# Klk10, Glandular kallikrein-10, Rattus norvegicus

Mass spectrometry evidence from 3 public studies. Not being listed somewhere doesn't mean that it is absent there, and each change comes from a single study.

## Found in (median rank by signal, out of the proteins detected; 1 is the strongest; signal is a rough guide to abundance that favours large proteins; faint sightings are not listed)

- submandibular gland [#2 of 4700 (1 study)]
- saliva [#100 of 360 (1 study)]
- urine [#1100 of 1900 (1 study)]